**Staphylococcus aureus atpH ATP synthase subunit delta**

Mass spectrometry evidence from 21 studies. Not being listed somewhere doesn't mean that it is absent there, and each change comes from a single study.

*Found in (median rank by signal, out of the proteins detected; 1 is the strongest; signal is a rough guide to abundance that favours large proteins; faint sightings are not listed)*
• cultured cells  rank 250 of 1300 (21 studies, middle half 230 to 360)

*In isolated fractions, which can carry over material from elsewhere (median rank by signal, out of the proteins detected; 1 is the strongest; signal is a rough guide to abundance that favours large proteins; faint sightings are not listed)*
• cultured cells, culture medium  rank 410 of 1400 (1 study)

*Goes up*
• Stk1 (pknB) disruption vs control sdrE disruption — Staphylococcus aureus USA300 JE2 transposon mutants grown overnight in Todd Hewitt broth — 1.7x (n=4)
• TiO2 nanotube surface vs plain 3D-printed titanium surface — Staphylococcus aureus NCTC 8325 bacteria adhered to 3D-printed Ti-6Al-4V ELI surfaces for 8 h — 2.2x (n=3)

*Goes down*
• 6 µM L15 (5 h) vs DMSO — Staphylococcus aureus USA300 Lac (JE2) cells — 1.9x (n=4)
• 6 h vs 3 h of growth — secreted proteins from Staphylococcus aureus USA300 LAC cultures grown in TSB — 2.2x (n=4)
• 16 h vs 3 h of growth — secreted proteins from Staphylococcus aureus USA300 LAC cultures grown in TSB — 1.6x (n=4)
• growth in milk vs growth on BHI — Staphylococcus aureus JE2 (MRSA) cultures grown on agar — 1.9x (n=5)
• growth in milk vs growth on bovine serum — Staphylococcus aureus JE2 (MRSA) cultures grown on agar — 2.7x (n=5)